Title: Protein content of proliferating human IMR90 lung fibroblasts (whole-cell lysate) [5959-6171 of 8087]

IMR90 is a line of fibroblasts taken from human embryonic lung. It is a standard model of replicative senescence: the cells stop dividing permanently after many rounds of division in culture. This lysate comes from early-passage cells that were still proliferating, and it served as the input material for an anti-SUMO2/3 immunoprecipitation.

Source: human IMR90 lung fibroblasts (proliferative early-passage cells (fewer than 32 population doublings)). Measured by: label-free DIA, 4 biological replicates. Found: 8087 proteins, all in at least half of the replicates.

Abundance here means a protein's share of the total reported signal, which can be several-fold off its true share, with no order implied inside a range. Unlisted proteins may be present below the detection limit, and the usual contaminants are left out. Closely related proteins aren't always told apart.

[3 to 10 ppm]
symbol,name
ABHD17B,Alpha/beta hydrolase domain-containing protein 17B
AGFG2,Arf-GAP domain and FG repeat-containing protein 2
AGO1,Protein argonaute-1
ALS2,Alsin
APH1B,Gamma-secretase subunit APH-1B
ARK2N,Protein ARK2N
ARSA,Arylsulfatase A
ASB6,Ankyrin repeat and SOCS box protein 6
ATF7IP,Activating transcription factor 7-interacting protein 1
B4GALT3,"Beta-1,4-galactosyltransferase 3"
BMP2K,BMP-2-inducible protein kinase
BORCS6,BLOC-1-related complex subunit 6
C5orf22,UPF0489 protein C5orf22
C6orf47,Uncharacterized protein C6orf47
CAAP1,Caspase activity and apoptosis inhibitor 1
CASTOR2,Cytosolic arginine sensor for mTORC1 subunit 2
CBX4,E3 SUMO-protein ligase CBX4
CCDC85C,Coiled-coil domain-containing protein 85C
CCNB2,G2/mitotic-specific cyclin-B2
CDYL,Chromodomain Y-like protein
CIC,Protein capicua homolog
CLCN6,H(+)/Cl(-) exchange transporter 6
COQ8A,"Atypical kinase COQ8A, mitochondrial"
COQ8B,"Atypical kinase COQ8B, mitochondrial"
CPTP,Ceramide-1-phosphate transfer protein
DNASE1L1,Deoxyribonuclease-1-like 1
DPP8,Dipeptidyl peptidase 8
E2F4,Transcription factor E2F4
ELF2,ETS-related transcription factor Elf-2
ESS2,Splicing factor ESS-2 homolog
FAM111A,Serine protease FAM111A
FANCD2,Fanconi anemia group D2 protein
FBXL12,F-box/LRR-repeat protein 12
FGD4,"FYVE, RhoGEF and PH domain containing 4"
FNBP4,Formin-binding protein 4
GCSH,"Glycine cleavage system H protein, mitochondrial"
GINS3,DNA replication complex GINS protein PSF3
GPN3,GPN-loop GTPase 3
GPRASP2,G-protein coupled receptor-associated sorting protein 2
GSTCD,Glutathione S-transferase C-terminal domain-containing protein
GTPBP3,"5-taurinomethyluridine-[tRNA] synthase subunit GTPB3, mitochondrial"
HAUS5,HAUS augmin-like complex subunit 5
IL10RB,Interleukin-10 receptor subunit beta
INTS9,Integrator complex subunit 9
IPO13,Importin-13
KDM5C,Lysine-specific demethylase 5C
KYNU,Kynureninase
LHPP,Phospholysine phosphohistidine inorganic pyrophosphate phosphatase
LRCH2,Leucine-rich repeat and calponin homology domain-containing protein 2
LRRC20,Leucine-rich repeat-containing protein 20
LRRC8D,Volume-regulated anion channel subunit LRRC8D
MAN2C1,Alpha-mannosidase 2C1
MAP3K5,mitogen-activated protein kinase kinase kinase
MAPKAP1,Target of rapamycin complex 2 subunit MAPKAP1
MARK4,MAP/microtubule affinity-regulating kinase 4
MED12,Mediator of RNA polymerase II transcription subunit 12
MITD1,MIT domain-containing protein 1
NAGA,Alpha-N-acetylgalactosaminidase
NDE1,Nuclear distribution protein nudE homolog 1
NFX1,Transcriptional repressor NF-X1
NME6,Nucleoside diphosphate kinase 6
PEX2,Peroxisome biogenesis factor 2
PHF23,PHD finger protein 23
PNMA1,Paraneoplastic antigen Ma1
POLG2,DNA polymerase subunit gamma-2
POLR3D,DNA-directed RNA polymerase III subunit RPC4
POM121,Nuclear envelope pore membrane protein POM 121
POSTN,Periostin
PPIG,Peptidyl-prolyl cis-trans isomerase G
PTBP2,Polypyrimidine tract-binding protein 2
PTCD2,"Pentatricopeptide repeat-containing protein 2, mitochondrial"
PTPRA,Receptor-type tyrosine-protein phosphatase alpha
QTRT2,Queuine tRNA-ribosyltransferase accessory subunit 2
RAPGEF2,Rap guanine nucleotide exchange factor 2
RASA4B,Ras GTPase-activating protein 4B
RDH13,Retinol dehydrogenase 13
RGMB,Repulsive guidance molecule B
RHBDD2,Rhomboid domain-containing protein 2
SAYSD1,SAYSvFN domain-containing protein 1
SCAF11,Protein SCAF11
SEPHS2,"Selenide, water dikinase 2"
SESN2,Sestrin-2
SIAE,Sialate O-acetylesterase
SIRT6,NAD-dependent protein deacylase sirtuin-6
SLC16A7,Monocarboxylate transporter 2
SLC25A29,Mitochondrial basic amino acids transporter
SLC35B3,Adenosine 3'-phospho 5'-phosphosulfate transporter 2
SRBD1,S1 RNA-binding domain-containing protein 1
STK33,Serine/threonine-protein kinase 33
TDP2,Tyrosyl-DNA phosphodiesterase 2
TIMM17A,Mitochondrial import inner membrane translocase subunit Tim17-A
TMEM119,Transmembrane protein 119
TMEM38B,Trimeric intracellular cation channel type B
TULP3,Tubby-related protein 3
UBAP1,Ubiquitin-associated protein 1
UBE3B,Ubiquitin-protein ligase E3B
ULK3,Serine/threonine-protein kinase ULK3
UXT,Protein UXT
VMA22,Vacuolar ATPase assembly protein VMA22
WARS2,"Tryptophan--tRNA ligase, mitochondrial"
WDR20,WD repeat-containing protein 20
ZBTB7A,Zinc finger and BTB domain-containing protein 7A
ZFX,Zinc finger X-chromosomal protein
ZHX3,Zinc fingers and homeoboxes protein 3
ZNF574,Zinc finger protein 574
ZNF609,Zinc finger protein 609
ZNF830,Zinc finger protein 830

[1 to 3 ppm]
symbol,description
AMBRA1,Activating molecule in BECN1-regulated autophagy protein 1
APTX,Aprataxin
ARID3A,AT-rich interactive domain-containing protein 3A
ASB1,Ankyrin repeat and SOCS box protein 1
ATPAF2,ATP synthase mitochondrial F1 complex assembly factor 2
BAG4,BAG family molecular chaperone regulator 4
BCL2L12,Bcl-2-like protein 12
BRI3BP,BRI3-binding protein
C2orf76,UPF0538 protein C2orf76
CAB39L,Calcium-binding protein 39-like
CASP2,Caspase-2
CBLL1,E3 ubiquitin-protein ligase Hakai
CCDC127,Coiled-coil domain-containing protein 127
CCDC59,Thyroid transcription factor 1-associated protein 26
CD58,Lymphocyte function-associated antigen 3
CDK5RAP1,Mitochondrial tRNA methylthiotransferase CDK5RAP1
CERS6,Ceramide synthase 6
CKAP2,Cytoskeleton-associated protein 2
CYBA,Cytochrome b-245 light chain
DCAF11,DDB1- and CUL4-associated factor 11
DDX60,Probable ATP-dependent RNA helicase DDX60
DOLPP1,Dolichyldiphosphatase 1
DPH6,Diphthine--ammonia ligase
EEPD1,Endonuclease/exonuclease/phosphatase family domain-containing protein 1
ENDOG,"Endonuclease G, mitochondrial"
EPHX4,Epoxide hydrolase 4
ERICH1,Glutamate-rich protein 1
FAM120C,Constitutive coactivator of PPAR-gamma-like protein 2
FCHSD2,F-BAR and double SH3 domains protein 2
GEN1,Flap endonuclease GEN homolog 1
GRAMD1A,Protein Aster-A
GRAMD2B,GRAM domain-containing protein 2B
HAX1,HCLS1-associated protein X-1
IFT74,Intraflagellar transport protein 74 homolog
IFT81,Intraflagellar transport protein 81 homolog
IKBKE,Inhibitor of nuclear factor kappa-B kinase subunit epsilon
IL22RA1,Interleukin-22 receptor subunit alpha-1
ISCA2,"Iron-sulfur cluster assembly 2 homolog, mitochondrial"
JMJD1C,Probable JmjC domain-containing histone demethylation protein 2C
KAT14,Cysteine-rich protein 2-binding protein
KCNN2,Potassium calcium-activated channel subfamily N member 2
KIAA1191,Putative monooxygenase p33MONOX
LIG4,DNA ligase 4
MAPKBP1,Mitogen-activated protein kinase-binding protein 1
MARF1,Meiosis regulator and mRNA stability factor 1
MEA1,Male-enhanced antigen 1
MIF4GD,MIF4G domain-containing protein
MIS12,Protein MIS12 homolog
MRPL50,Large ribosomal subunit protein mL50
MTERF4,"Transcription termination factor 4, mitochondrial"
MYPN,Myopalladin
NDOR1,NADPH-dependent diflavin oxidoreductase 1
NID1,Nidogen-1
NKIRAS2,NF-kappa-B inhibitor-interacting Ras-like protein 2
NTAQ1,Protein N-terminal glutamine amidohydrolase
NUBPL,Iron-sulfur cluster transfer protein NUBPL
PGPEP1,Pyroglutamyl-peptidase 1
PLAT,Tissue-type plasminogen activator
PMS1,PMS1 protein homolog 1
POLB,DNA polymerase beta
PRDM10,PR domain zinc finger protein 10
PRR14L,Protein PRR14L
PSRC1,Proline/serine-rich coiled-coil protein 1
PTGER2,Prostaglandin E2 receptor EP2 subtype
RAI1,Retinoic acid-induced protein 1
RDH10,Retinol dehydrogenase 10
RFXANK,DNA-binding protein RFXANK
RNFT1,E3 ubiquitin-protein ligase RNFT1
RRP36,Ribosomal RNA processing protein 36 homolog
RYK,Tyrosine-protein kinase RYK
SEMA5A,Semaphorin-5A
SEPTIN5,Septin-5
SEPTIN6,Septin-6
SETDB1,Histone-lysine N-methyltransferase SETDB1
SFXN4,Sideroflexin-4
SGF29,SAGA-associated factor 29
SHMT1,"Serine hydroxymethyltransferase, cytosolic"
SLC38A10,Solute carrier family 38 member 10
SLC9A8,Sodium/hydrogen exchanger 8
ST3GAL1,"CMP-N-acetylneuraminate-beta-galactosamide-alpha-2,3-sialyltransferase 1"
TADA3,Transcriptional adapter 3
TATDN1,Deoxyribonuclease TATDN1
TBX3,T-box transcription factor TBX3
TCEAL4,Transcription elongation factor A protein-like 4
THBS3,Thrombospondin-3
TMEM132A,Transmembrane protein 132A
TMEM184B,Transmembrane protein 184B
TMEM41A,Transmembrane protein 41A
TRAPPC10,Trafficking protein particle complex subunit 10
TRIM24,Transcription intermediary factor 1-alpha
TRNAU1AP,tRNA selenocysteine 1-associated protein 1
TSC22D1,TSC22 domain family protein 1
TSEN34,tRNA-splicing endonuclease subunit Sen34
TSR2,Pre-rRNA-processing protein TSR2 homolog
ULBP2,UL16-binding protein 2
VPS13D,Intermembrane lipid transfer protein VPS13D
WAC,WW domain-containing adapter protein with coiled-coil
WDSUB1,"WD repeat, SAM and U-box domain-containing protein 1"
WIPF1,WAS/WASL-interacting protein family member 1
WRAP73,WD repeat-containing protein WRAP73
XYLB,Xylulose kinase
YIPF2,Protein YIPF2
ZER1,Protein zer-1 homolog
ZMYND11,Zinc finger MYND domain-containing protein 11
ZNF277,Zinc finger protein 277
ZNG1F,Zn regulated GTPase metalloprotein activator 1F